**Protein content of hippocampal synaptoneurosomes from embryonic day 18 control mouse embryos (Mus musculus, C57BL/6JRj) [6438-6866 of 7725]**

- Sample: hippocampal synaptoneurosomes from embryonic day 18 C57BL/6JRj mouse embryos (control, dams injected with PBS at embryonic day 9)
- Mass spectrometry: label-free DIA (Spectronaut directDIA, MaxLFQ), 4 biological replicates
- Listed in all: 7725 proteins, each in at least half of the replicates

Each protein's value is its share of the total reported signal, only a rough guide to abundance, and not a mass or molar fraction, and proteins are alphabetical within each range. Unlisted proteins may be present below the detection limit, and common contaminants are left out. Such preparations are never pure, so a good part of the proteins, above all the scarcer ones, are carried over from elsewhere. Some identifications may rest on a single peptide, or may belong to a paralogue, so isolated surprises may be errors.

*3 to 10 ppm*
gene	description	usual_location
Aagab	Alpha- and gamma-adaptin-binding protein p34	cytoplasm and cytosol
Aatf	Protein AATF	nucleus and nucleolus
Abhd18	Protein ABHD18	secreted
Acyp2	Acylphosphatase-2	
Adgre1	Adhesion G protein-coupled receptor E1	cell membrane
Adnp	Activity-dependent neuroprotector homeobox protein	nucleus and chromosome
Afap1l2	Actin filament-associated protein 1-like 2	cytoplasm
Ahdc1	Transcription factor Gibbin	nucleus and chromosome
Alg8	Dolichyl pyrophosphate Glc1Man9GlcNAc2 alpha-1,3-glucosyltransferase	endoplasmic reticulum
Alkbh7	Alpha-ketoglutarate-dependent dioxygenase alkB homolog 7, mitochondrial	mitochondrion
Amotl2	Angiomotin-like protein 2	recycling endosome and cytoplasm
Anapc16	Anaphase-promoting complex subunit 16	cytoplasm and nucleus
Ankrd11	Ankyrin repeat domain-containing protein 11	nucleus
Ankrd13d	Ankyrin repeat domain-containing protein 13D	cell membrane and late endosome
Ankrd49	Ankyrin repeat domain-containing protein 49	nucleus
Ankrd54	Ankyrin repeat domain-containing protein 54	nucleus and cytoplasm
Antxr1	Anthrax toxin receptor 1	cell membrane and cell projection
Anxa3	Annexin A3	
Ap5z1	AP-5 complex subunit zeta-1	cytoplasm and nucleus
Apbb1	Amyloid beta precursor protein binding family B member 1	cell membrane and cytoplasm
Appbp2	Amyloid protein-binding protein 2	nucleus and cytoplasm
Arhgap26	Rho GTPase-activating protein 26	cell junction and focal adhesion
Arl5b	ADP-ribosylation factor-like protein 5B	
Arl6ip4	ADP-ribosylation factor-like protein 6-interacting protein 4	nucleus and nucleolus
Arsk	Arylsulfatase K	secreted and lysosome
Asphd1	Aspartate beta-hydroxylase domain-containing protein 1	membrane
Atf2	Cyclic AMP-dependent transcription factor ATF-2	nucleus and cytoplasm
Atm	Serine-protein kinase ATM	nucleus and cytoplasmic vesicle
Atxn7l3b	Ataxin-7-like protein 3B	cytoplasm
Bap1	Ubiquitin carboxyl-terminal hydrolase BAP1	cytoplasm and nucleus
Bbs1	BBSome complex member BBS1	cell projection and cilium membrane
Bccip	BRCA2 and CDKN1A-interacting protein	nucleus and cytoplasm
Bloc1s5	Biogenesis of lysosome-related organelles complex 1 subunit 5	
Bop1	Ribosome biogenesis protein BOP1	nucleus and nucleolus
Brap	BRCA1-associated protein	cytoplasm
Ca10	Carbonic anhydrase-related protein 10	
Camkk1	Calcium/calmodulin-dependent protein kinase kinase 1	cytoplasm and nucleus
Capn1	Calpain-1 catalytic subunit	cytoplasm and cell membrane
Casp7	Caspase-7	cytoplasm and cytosol
Cav2	Caveolin-2	nucleus and cytoplasm
Cbln4	Cerebellin-4	secreted and synapse
Cc2d1b	Coiled-coil and C2 domain-containing protein 1B	nucleus
Ccdc120	Coiled-coil domain-containing protein 120	cytoplasm and cytoskeleton
Ccdc25	Coiled-coil domain-containing protein 25	cell membrane and endomembrane system
Ccdc43	Coiled-coil domain-containing protein 43	
Ccndbp1	Cyclin-D1-binding protein 1	cytoplasm and nucleus
Ccs	Copper chaperone for superoxide dismutase	cytoplasm
Cd34	Hematopoietic progenitor cell antigen CD34	membrane
Cep162	Centrosomal protein of 162 kDa	cytoplasm and cytoskeleton
Cep41	Centrosomal protein of 41 kDa	cytoplasm and cytoskeleton
Cfap418	Cilia- and flagella-associated protein 418	cytoplasm and photoreceptor inner segment
Chac2	Putative glutathione-specific gamma-glutamylcyclotransferase 2	cytoplasm and cytosol
Chm	Rab proteins geranylgeranyltransferase component A 1	cytoplasm and cytosol
Chodl	Chondrolectin	membrane
Chrac1	Chromatin accessibility complex protein 1	nucleus
Chrna7	Neuronal acetylcholine receptor subunit alpha-7	postsynaptic cell membrane and cell membrane
Cnot8	CCR4-NOT transcription complex subunit 8	cytoplasm and nucleus
Cntn6	Contactin-6	cell membrane
Cntrob	Centrobin	cytoplasm and cytoskeleton
Col11a1	Collagen alpha-1(XI) chain	secreted and extracellular space
Col1a1	Collagen alpha-1(I) chain	secreted and extracellular space
Col5a2	Collagen alpha-2(V) chain	secreted and extracellular space
Cplx1	Complexin-1	cytoplasm and cytosol
Cpne9	Copine-9	
Crim1	Cysteine-rich motor neuron 1 protein	membrane
Cstf2t	Cleavage stimulation factor subunit 2 tau variant	nucleus
Ctcf	Transcriptional repressor CTCF	nucleus and nucleoplasm
Ctdp1	RNA polymerase II subunit A C-terminal domain phosphatase	nucleus and cytoplasm
Cthrc1	Collagen triple helix repeat-containing protein 1	secreted and extracellular space
Dcun1d5	DCN1-like protein 5	nucleus and cytoplasm
Ddhd1	Phospholipase DDHD1	cytoplasm
Ddx10	Probable ATP-dependent RNA helicase DDX10	cytoplasm and nucleus
Ddx47	Probable ATP-dependent RNA helicase DDX47	nucleus and nucleolus
Depdc5	GATOR1 complex protein DEPDC5	lysosome and cytoplasm
Dis3l	DIS3-like exonuclease 1	cytoplasm
Dlgap3	Disks large-associated protein 3	cell membrane and postsynaptic density
Dmxl1	DmX-like protein 1	
Dnah3	Dynein axonemal heavy chain 3	cytoplasm and cytoskeleton
Dnajc28	DnaJ homolog subfamily C member 28	
Dok4	Docking protein 4	
Dop1a	Protein DOP1A	Golgi
Dpcd	Protein DPCD	
Dpf2	Zinc finger protein ubi-d4	nucleus and cytoplasm
Dpf3	Zinc finger protein DPF3	nucleus
Dvl1	Segment polarity protein dishevelled homolog DVL-1	cell membrane and cytoplasm
Ebf3/Ebf2/Ebf1	Transcription factor COE3	nucleus
Edem2	ER degradation-enhancing alpha-mannosidase-like protein 2	endoplasmic reticulum
Efr3a	Protein EFR3 homolog A	cell membrane and cytoplasm
Efs	Embryonal Fyn-associated substrate	
Eid2	EP300-interacting inhibitor of differentiation 2	nucleus
Elovl6	Very long chain fatty acid elongase 6	endoplasmic reticulum
Enpp5	Ectonucleotide pyrophosphatase/phosphodiesterase family member 5	secreted and membrane
Entpd5	Ectonucleoside triphosphate diphosphohydrolase 5	endoplasmic reticulum and secreted
Ep400	E1A-binding protein p400	nucleus
Epg5	Ectopic P granules protein 5 homolog	cytoplasm and perinuclear region
F8a1	40-kDa huntingtin-associated protein	cytoplasm and nucleus
Faim	Fas apoptotic inhibitory molecule 1	cytoplasm
Fastk	Fas-activated serine/threonine kinase	mitochondrion
Fbxo28	F-box only protein 28	chromosome and centromere
Fbxo42	F-box only protein 42	
Fchsd1	F-BAR and double SH3 domains protein 1	cytoplasm and perikaryon
Flcn	Folliculin	lysosome and cytoplasm
Fndc3b	Fibronectin type III domain-containing protein 3B	membrane
Fras1	Extracellular matrix organizing protein FRAS1	cell membrane
Fsip2	Fibrous sheath-interacting protein 2	
Fyttd1	UAP56-interacting factor	nucleus and nucleoplasm
Fzd9	Frizzled-9	cell membrane
Garem2	GRB2-associated and regulator of MAPK protein 2	
Garnl3	GTPase-activating Rap/Ran-GAP domain-like protein 3	
Gigyf1	GRB10-interacting GYF protein 1	
Glb1l	Beta-galactosidase-1-like protein	secreted
Gnpnat1	Glucosamine 6-phosphate N-acetyltransferase	Golgi and endosome membrane
Gopc	Golgi-associated PDZ and coiled-coil motif-containing protein	cytoplasm and Golgi
Gpalpp1	GPALPP motifs-containing protein 1	
Gpbp1	Vasculin	nucleus
Grb14	Growth factor receptor-bound protein 14	cytoplasm and endosome membrane
Grid2	Glutamate receptor ionotropic, delta-2	postsynaptic cell membrane
Grik4	Glutamate receptor ionotropic, kainate 4	cell membrane and postsynaptic cell membrane
Gss	Glutathione synthetase	
Haus8	HAUS augmin-like complex subunit 8	cytoplasm and cytoskeleton
Hcfc2	Host cell factor 2	cytoplasm and nucleus
Hdac3	Histone deacetylase 3	nucleus and chromosome
Heatr5a	HEAT repeat-containing protein 5A	
Hells	Lymphocyte-specific helicase	nucleus
Helz	Probable helicase with zinc finger domain	nucleus
Hemk2	Methyltransferase HEMK2	nucleus
Hexim1	Protein HEXIM1	nucleus and cytoplasm
Hook1	Protein Hook homolog 1	cytoplasm and cytoskeleton
Hsbp1	Heat shock factor-binding protein 1	nucleus
Hyls1	Centriolar and ciliogenesis-associated protein HYLS1	cytoplasm and cell projection
Ica1l	Islet cell autoantigen 1-like protein	
Ift25	Intraflagellar transport protein 25 homolog	cell projection and cilium
Ift27	Intraflagellar transport protein 27 homolog	cell projection and cilium
Ift52	Intraflagellar transport protein 52 homolog	cell projection and cilium
Ift56	Intraflagellar transport protein 56	cell projection and cilium
Igfbp4	Insulin-like growth factor-binding protein 4	secreted
Ighg/Ighg2a	Ig gamma-2A chain C region, A allele	
Il1rapl1	Interleukin-1 receptor accessory protein-like 1	cell membrane and cytoplasm
Inhbb	Inhibin beta B chain	secreted
Inpp5b	Type II inositol 1,4,5-trisphosphate 5-phosphatase	cytoplasm and cytosol
Inpp5e	Phosphatidylinositol polyphosphate 5-phosphatase type IV	cytoplasm and cytoskeleton
Irs2	Insulin receptor substrate 2	cytoplasm and cytosol
Itgam	Integrin alpha-M	cell membrane and membrane raft
Itgb1bp1	Integrin beta-1-binding protein 1	nucleus and cytoplasm
Itpkc	Inositol-trisphosphate 3-kinase C	nucleus and cytoplasm
Itpr2	Inositol 1,4,5-trisphosphate-gated calcium channel ITPR2	endoplasmic reticulum and cytoplasmic vesicle
Jarid2	Protein Jumonji	nucleus
Jmjd8	JmjC domain-containing protein 8	endoplasmic reticulum and cytoplasm
Kcnq3	Potassium voltage-gated channel subfamily KQT member 3	cell membrane
Kiaa0232	Uncharacterized protein KIAA0232	
Kntc1	Kinetochore-associated protein 1	cytoplasm and nucleus
Kptn	KICSTOR complex protein kaptin	lysosome and cell projection
Ldb2	LIM domain-binding protein 2	nucleus
Lgals8	Galectin-8	cytoplasmic vesicle and cytoplasm
Lgals9	Galectin-9	cytoplasm and nucleus
Limd1	LIM domain-containing protein 1	cytoplasm and nucleus
Lipa	Lysosomal acid lipase/cholesteryl ester hydrolase	lysosome
Lmnb2	Lamin-B2	nucleus
Loxl1	Lysyl oxidase homolog 1	secreted and extracellular space
Lpp	Lipoma-preferred partner homolog	nucleus and cytoplasm
Lrrc4	Leucine-rich repeat-containing protein 4	membrane and postsynaptic cell membrane
Lrrc58	Leucine-rich repeat-containing protein 58	
Ltbp1	Latent-transforming growth factor beta-binding protein 1	secreted and extracellular space
Ltbp3	Latent-transforming growth factor beta-binding protein 3	secreted and extracellular space
Lyst	Lysosomal-trafficking regulator	cytoplasm
Mad2l1	Mitotic spindle assembly checkpoint protein MAD2A	nucleus and chromosome
Maf1	Repressor of RNA polymerase III transcription MAF1 homolog	nucleus and cytoplasm
Man1a1	Mannosyl-oligosaccharide 1,2-alpha-mannosidase IA	Golgi
Mapk9	Mitogen-activated protein kinase 9	cytoplasm and nucleus
Marchf8	E3 ubiquitin-protein ligase MARCHF8	Golgi and endoplasmic reticulum
Matk	Megakaryocyte-associated tyrosine-protein kinase	cytoplasm and membrane
Mbtps1	Membrane-bound transcription factor site-1 protease	endoplasmic reticulum and Golgi
Med11	Mediator of RNA polymerase II transcription subunit 11	nucleus
Med14	Mediator of RNA polymerase II transcription subunit 14	nucleus
Med22	Mediator of RNA polymerase II transcription subunit 22	nucleus
Med30	Mediator of RNA polymerase II transcription subunit 30	nucleus
Men1	Menin	nucleus
Mki67	Proliferation marker protein Ki-67	chromosome and nucleus
Mkln1	Muskelin	cytoplasm and cytosol
Mllt11	Protein AF1q	nucleus and cytoplasm
Mndal	Myeloid cell nuclear differentiation antigen-like protein	nucleus
Mpped1	Metallophosphoesterase domain-containing protein 1	
Msh3	DNA mismatch repair protein Msh3	
Mt3	Metallothionein-3	
Mterf3	Transcription termination factor 3, mitochondrial	mitochondrion
Mtmr4	Phosphatidylinositol-3,5-bisphosphate 3-phosphatase MTMR4	early endosome membrane and recycling endosome membrane
Mturn	Maturin	cytoplasm
Mvd	Diphosphomevalonate decarboxylase	cytoplasm
Myo5b	Unconventional myosin-Vb	cytoplasm
Nckap5l	Nck-associated protein 5-like	cytoplasm and cytoskeleton
Ngfr	Tumor necrosis factor receptor superfamily member 16	cell membrane and cytoplasm
Niban1	Protein Niban 1	cytoplasm and membrane
Nmnat2	Nicotinamide/nicotinic acid mononucleotide adenylyltransferase 2	Golgi and cytoplasmic vesicle membrane
Nol4l	Nucleolar protein 4-like	
Nop10	H/ACA ribonucleoprotein complex subunit 3	nucleus and nucleolus
Npm3	Nucleoplasmin-3	nucleus and nucleolus
Nsun5	28S rRNA (cytosine-C(5))-methyltransferase	nucleus and nucleolus
Nup35	Nucleoporin NUP35	nucleus and nuclear pore complex
Nup62	Nuclear pore glycoprotein p62	nucleus and nuclear pore complex
Odf2	Outer dense fiber protein 2	cytoplasm and cytoskeleton
Ofd1	Centriole and centriolar satellite protein OFD1	cytoplasm and cytoskeleton
Osbpl2	Oxysterol-binding protein-related protein 2	cytoplasm and cytosol
P2ry12	P2Y purinoceptor 12	cell membrane
Paf1	RNA polymerase II-associated factor 1 homolog	nucleus
Pank3	Pantothenate kinase 3	cytoplasm
Pask	PAS domain-containing serine/threonine-protein kinase	cytoplasm and nucleus
Pbrm1	Protein polybromo-1	nucleus
Pcif1	mRNA (2'-O-methyladenosine-N(6)-)-methyltransferase	nucleus
Pcnt	Pericentrin	cytoplasm and cytoskeleton
Pcnx1	Pecanex-like protein 1	membrane
Pde5a	cGMP-specific 3',5'-cyclic phosphodiesterase	
Pdgfra	Platelet-derived growth factor receptor alpha	cell membrane and cell projection
Pdlim3	PDZ and LIM domain protein 3	cytoplasm and myofibril
Pef1	Peflin	cytoplasm and endoplasmic reticulum
Pgcka1	PDCD10 and GCKIII kinases-associated protein 1	cell membrane
Pias1	E3 SUMO-protein ligase PIAS1	nucleus and pml body
Pigl	N-acetylglucosaminyl-phosphatidylinositol de-N-acetylase	endoplasmic reticulum
Pithd1	PITH domain-containing protein 1	cytoplasm
Plat	Tissue-type plasminogen activator	secreted and extracellular space
Plch2	1-phosphatidylinositol 4,5-bisphosphate phosphodiesterase eta-2	cytoplasm and cell membrane
Plekhg2	Pleckstrin homology domain-containing family G member 2	
Plekhh2	Pleckstrin homology domain-containing family H member 2	cytoplasm and cytoskeleton
Plg	Plasminogen	secreted
Pola2	DNA polymerase alpha subunit B	nucleus
Pomt2	Protein O-mannosyl-transferase 2	endoplasmic reticulum
Ppef2	Serine/threonine-protein phosphatase with EF-hands 2	
Ppie	Peptidyl-prolyl cis-trans isomerase E	nucleus
Ppil3	Peptidyl-prolyl cis-trans isomerase-like 3	
Ppp1r8	Nuclear inhibitor of protein phosphatase 1	nucleus
Prdm15	PR domain zinc finger protein 15	nucleus
Prkd2	Serine/threonine-protein kinase D2	cytoplasm and cell membrane
Prmt7	Protein arginine N-methyltransferase 7	cytoplasm and cytosol
Proser1	Proline and serine-rich protein 1	
Prr18	Proline-rich protein 18	
Psmg3	Proteasome assembly chaperone 3	
Ptgs1	Prostaglandin G/H synthase 1	microsome membrane and endoplasmic reticulum
Ptpdc1	Protein tyrosine phosphatase domain-containing protein 1	
Ptprc	Receptor-type tyrosine-protein phosphatase C	cell membrane and membrane raft
Q91WD4	UPF0415 protein C7orf25 homolog	
Qsox1	Sulfhydryl oxidase 1	Golgi and secreted
Rab3ip	Rab-3A-interacting protein	cytoplasm and nucleus
Rabggtb	Geranylgeranyl transferase type-2 subunit beta	
Rad23a	UV excision repair protein RAD23 homolog A	nucleus
Ramac	RNA guanine-N7 methyltransferase activating subunit	nucleus
Ranbp10	Ran-binding protein 10	cytoplasm and nucleus
Rapgefl1	Rap guanine nucleotide exchange factor-like 1	
Rasip1	Ras-interacting protein 1	cytoplasm and perinuclear region
Rbfox3	RNA binding protein fox-1 homolog 3	nucleus and cytoplasm
Rchy1	RING finger and CHY zinc finger domain-containing protein 1	nucleus and cytoplasm
Rem2	GTP-binding protein REM 2	cell membrane
Reps2	RalBP1-associated Eps domain-containing protein 2	cytoplasm
Rit2	GTP-binding protein Rit2	nucleus and cell membrane
Rnf139	E3 ubiquitin-protein ligase RNF139	endoplasmic reticulum
Rnf181	E3 ubiquitin-protein ligase RNF181	
Rngtt	mRNA-capping enzyme	nucleus
Rpia	Ribose-5-phosphate isomerase	
Rpl7l1	Large ribosomal subunit protein uL30-like 1	
Rps6ka1	Ribosomal protein S6 kinase alpha-1	nucleus and cytoplasm
Rrm2	Ribonucleoside-diphosphate reductase subunit M2	cytoplasm and nucleus
Rrp9	U3 small nucleolar RNA-interacting protein 2	nucleus and nucleolus
Rspo2	R-spondin-2	secreted
Saal1	Protein SAAL1	nucleus
Sap30bp	SAP30-binding protein	nucleus
Sash1	SAM and SH3 domain-containing protein 1	cytoplasm
Scube1	Signal peptide, CUB and EGF-like domain-containing protein 1	secreted and cell membrane
Sde2	Splicing regulator SDE2	nucleus and cytoplasm
Secisbp2l	Selenocysteine insertion sequence-binding protein 2-like	
Selenop	Selenoprotein P	secreted
Serpina1e	Alpha-1-antitrypsin 1-5	secreted
Sf3a2	Splicing factor 3A subunit 2	nucleus
Sgsm3	Small G protein signaling modulator 3	cytoplasm
Sh3bp5l	SH3 domain-binding protein 5-like	
Sh3pxd2a	SH3 and PX domain-containing protein 2A	cytoplasm and cell projection
Sh3rf1	E3 ubiquitin-protein ligase SH3RF1	cytoplasm and perinuclear region
Sik2	Serine/threonine-protein kinase SIK2	cytoplasm
Sin3a	Paired amphipathic helix protein Sin3a	nucleus and nucleolus
Sirt3	NAD-dependent protein deacetylase sirtuin-3	mitochondrion and cytoplasm
Slc25a38	Mitochondrial glycine transporter	mitochondrion
Slc29a3	Equilibrative nucleoside transporter 3	lysosome and late endosome membrane
Slc5a6	Sodium-dependent multivitamin transporter	cell membrane and apical cell membrane
Slc8a3	Sodium/calcium exchanger 3	cell membrane and perikaryon
Slc9a1	Sodium/hydrogen exchanger 1	cell membrane and basolateral cell membrane
Smg5	Nonsense-mediated mRNA decay factor SMG5	cytoplasm and nucleus
Snx25	Sorting nexin-25	endosome membrane
Sp3	Transcription factor Sp3	nucleus and pml body
Spata2	Spermatogenesis-associated protein 2	cytoplasm and nucleus
Spry1	Protein sprouty homolog 1	cytoplasm and membrane
Srr	Serine racemase	
Ssr2	Translocon-associated protein subunit beta	endoplasmic reticulum
Ssu72	RNA polymerase II subunit A C-terminal domain phosphatase SSU72	nucleus and cytoplasm
St6gal2	Beta-galactoside alpha-2,6-sialyltransferase 2	Golgi
St6galnac3	Alpha-N-acetylgalactosaminide alpha-2,6-sialyltransferase 3	Golgi
St6galnac4	Alpha-N-acetyl-neuraminyl-2,3-beta-galactosyl-1,3-N-acetyl-galactosaminide alpha-2,6-sialyltransferase	Golgi
Sugp2	SURP and G-patch domain-containing protein 2	nucleus
Sun2	SUN domain-containing protein 2	nucleus and endosome membrane
Supt6h	Transcription elongation factor SPT6	nucleus
Szt2	KICSTOR complex protein SZT2	lysosome and peroxisome
Tab3	TGF-beta-activated kinase 1 and MAP3K7-binding protein 3	
Taf10	Transcription initiation factor TFIID subunit 10	nucleus
Tasp1	Threonine aspartase 1	
Tbl3	Transducin beta-like protein 3	nucleus and nucleolus
Tepsin	AP-4 complex accessory subunit Tepsin	Golgi and cytoplasmic vesicle
Tex2	Testis-expressed protein 2	endoplasmic reticulum and nucleus
Thada	tRNA (32-2'-O)-methyltransferase regulator THADA	
Thbs3	Thrombospondin-3	
Them6	Protein THEM6	secreted
Timp3	Metalloproteinase inhibitor 3	secreted and extracellular space
Tmcc3	Transmembrane and coiled-coil domain protein 3	endoplasmic reticulum
Tmem128	Transmembrane protein 128	membrane
Tox4	TOX high mobility group box family member 4	nucleus and chromosome
Tpmt	Thiopurine S-methyltransferase	cytoplasm
Tppp3	Tubulin polymerization-promoting protein family member 3	cytoplasm and cytoskeleton
Tpst1	Protein-tyrosine sulfotransferase 1	Golgi
Traf2	TNF receptor-associated factor 2	cytoplasm
Traf7	E3 ubiquitin-protein ligase TRAF7	cytoplasmic vesicle and cytoplasm
Trim37	E3 ubiquitin-protein ligase TRIM37	chromosome and cytoplasm
Tsen34	tRNA-splicing endonuclease subunit Sen34	nucleus and nucleolus
Tspan33	Tetraspanin-33	cell membrane and cell junction
Ttc17	Tetratricopeptide repeat protein 17	cytoplasm and cell membrane
Ttc38	Tetratricopeptide repeat protein 38	
Tti1	TELO2-interacting protein 1 homolog	cytoplasm
Tusc1	Tumor suppressor candidate gene 1 protein homolog	
Txlng	Gamma-taxilin	nucleus and cytoplasm
Txndc11	Thioredoxin domain-containing protein 11	endoplasmic reticulum
Ube2h	Ubiquitin-conjugating enzyme E2 H	
Uck2	Uridine-cytidine kinase 2	
Uevld	Ubiquitin-conjugating enzyme E2 variant 3	
Ugdh	UDP-glucose 6-dehydrogenase	
Ust	Uronyl 2-sulfotransferase	Golgi
Vash2	Tubulinyl-Tyr carboxypeptidase 2	cytoplasm and secreted
Vstm2l	V-set and transmembrane domain-containing protein 2-like protein	
Washc3	WASH complex subunit 3	early endosome
Wdr74	WD repeat-containing protein 74	nucleus and nucleolus
Wdtc1	WD and tetratricopeptide repeats protein 1	
Wiz	Protein Wiz	nucleus
Wnt7a	Protein Wnt-7a	secreted and extracellular space
Wnt7b	Protein Wnt-7b	secreted and extracellular space
Zc3hc1	Zinc finger C3HC-type protein 1	nucleus
Zdhhc16	Palmitoyltransferase ZDHHC16	endoplasmic reticulum
Zdhhc23	Palmitoyltransferase ZDHHC23	Golgi
Zfand5	AN1-type zinc finger protein 5	cytoplasm
Zfyve16	Zinc finger FYVE domain-containing protein 16	cytoplasm and early endosome membrane
Zhx2	Zinc fingers and homeoboxes protein 2	nucleus
Zhx3	Zinc fingers and homeoboxes protein 3	nucleus
Znf219	Zinc finger protein 219	nucleus
Znf48	Zinc finger protein 48	nucleus
Znf574	Zinc finger protein 574	nucleus
Znf771	Zinc finger protein 771	nucleus
Znf830	Zinc finger protein 830	nucleus and chromosome

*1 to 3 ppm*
gene	name	usual_location
Abcg4	ATP-binding cassette subfamily G member 4	cell membrane and cytoplasmic vesicle membrane
Actr8	Actin-related protein 8	nucleus and chromosome
Adap2	Arf-GAP with dual PH domain-containing protein 2	cytoplasm and cell membrane
Adhfe1	Hydroxyacid-oxoacid transhydrogenase, mitochondrial	mitochondrion
Ag2	Uncharacterized protein C11orf96 homolog	cytoplasm
Angpt1	Angiopoietin-1	secreted
Ap4b1	AP-4 complex subunit beta-1	Golgi
Atg4c	Cysteine protease ATG4C	cytoplasm
Bag3	BAG family molecular chaperone regulator 3	nucleus and cytoplasm
Bcl11b	B-cell lymphoma/leukemia 11B	nucleus
Calcrl	Calcitonin gene-related peptide type 1 receptor	cell membrane
Ccdc158	Coiled-coil domain-containing protein 158	
Cep120	Centrosomal protein of 120 kDa	cytoplasm and cytoskeleton
Cep78	Centrosomal protein of 78 kDa	cytoplasm and cytoskeleton
Cldn10	Claudin-10	cell junction and tight junction
Clvs2	Clavesin-2	Golgi and early endosome membrane
Dennd5a	DENN domain-containing protein 5A	Golgi
Dnaaf9	Dynein axonemal assembly factor 9	
Dnajc1	DnaJ homolog subfamily C member 1	endoplasmic reticulum and nucleus
Ecd	Protein ecdysoneless homolog	cytoplasm and nucleus
Evi5	Ecotropic viral integration site 5 protein	nucleus and cytoplasm
Fstl5	Follistatin-related protein 5	secreted
Gamt	Guanidinoacetate N-methyltransferase	cell projection and microvillus
Garem1	GRB2-associated and regulator of MAPK protein	
Gtf2a1	Transcription initiation factor IIA subunit 1	nucleus
Itih2	Inter-alpha-trypsin inhibitor heavy chain H2	secreted
Ksr2	Kinase suppressor of Ras 2	cytoplasm and membrane
Lmln	Leishmanolysin-like peptidase	cytoplasm and lipid droplet
Lrrfip1	Leucine-rich repeat flightless-interacting protein 1	nucleus and cytoplasm
Lsr	Lipolysis-stimulated lipoprotein receptor	cell membrane and cell junction
Med27	Mediator of RNA polymerase II transcription subunit 27	nucleus
Mgll	Monoglyceride lipase	cytoplasm and cytosol
Nid2	Nidogen-2	secreted and extracellular space
Ntn1	Netrin-1	secreted and cytoplasm
Nts	Neurotensin/neuromedin N	secreted and cytoplasmic vesicle
Nub1	NEDD8 ultimate buster 1	nucleus
Nudt7	Peroxisomal coenzyme A diphosphatase NUDT7	peroxisome
Nup43	Nucleoporin Nup43	chromosome and centromere
Osbpl6	Oxysterol-binding protein-related protein 6	nucleus and cytoplasm
Pard6a	Partitioning defective 6 homolog alpha	cytoplasm and cell membrane
Pid1	PTB-containing, cubilin and LRP1-interacting protein	cytoplasm
Pigb	GPI alpha-1,2-mannosyltransferase 3	endoplasmic reticulum
Prrc1	Protein PRRC1	Golgi and cytoplasm
Rabl2	Rab-like protein 2A	
Rasgrf2	Ras-specific guanine nucleotide-releasing factor 2	cytoplasm and cell membrane
Rbm33	RNA-binding protein 33	nucleus and cytoplasm
Rbm7	RNA-binding protein 7	nucleus and nucleoplasm
Rdh10	Retinol dehydrogenase 10	microsome membrane and endoplasmic reticulum
Rgl2	Ral guanine nucleotide dissociation stimulator-like 2	
Rgs13	Regulator of G-protein signaling 13	
Riox1	Ribosomal oxygenase 1	nucleus and nucleolus
Rnaset2a/Rnaset2b	Ribonuclease T2-A	secreted and lysosome
Rpgrip1l	Protein fantom	cytoplasm and cytoskeleton
Rpp30	Ribonuclease P protein subunit p30	nucleus and nucleolus
Rps6kc1	Ribosomal protein S6 kinase delta-1	cytoplasm and membrane
Rrm2b	Ribonucleoside-diphosphate reductase subunit M2 B	cytoplasm and nucleus
Serpinf2	Alpha-2-antiplasmin	secreted
Shroom3	Protein Shroom3	cell junction and adherens junction
Slc26a6	Solute carrier family 26 member 6	cell membrane and apical cell membrane
Slc30a4	Probable proton-coupled zinc antiporter SLC30A4	endosome membrane and late endosome membrane
Slc4a1	Band 3 anion transport protein	cell membrane and basolateral cell membrane
Slc6a7	Sodium-dependent proline transporter	synaptic cell membrane
Spata31	Spermatogenesis-associated protein 31	cytoplasmic vesicle and secretory vesicle
Surf2	Surfeit locus protein 2	
Swap70	Switch-associated protein 70	cytoplasm and cell membrane
Tmem179	Transmembrane protein 179	membrane
Trim44	Tripartite motif-containing protein 44	
Trpc4ap	Short transient receptor potential channel 4-associated protein	cytoplasm and perinuclear region
Tunar	Protein TUNAR	endoplasmic reticulum and extracellular vesicle membrane
Usp48	Ubiquitin carboxyl-terminal hydrolase 48	cytoplasm and nucleus
Utp18	U3 small nucleolar RNA-associated protein 18 homolog	nucleus and nucleolus
Utp20	Small subunit processome component 20 homolog	nucleus and nucleolus
Wac	WW domain-containing adapter protein with coiled-coil	nucleus
Wnt2b	Protein Wnt-2b	secreted and extracellular space
Yap1	Transcriptional coactivator YAP1	cytoplasm and nucleus
Ybx2	Y-box-binding protein 2	cytoplasm and nucleus
Ypel5	Protein yippee-like 5	nucleus and cytoplasm
Zbed3	Zinc finger BED domain-containing protein 3	cytoplasm and membrane
Znf354c	Zinc finger protein 354C	nucleus and cytoplasm
Znf462	Zinc finger protein 462	nucleus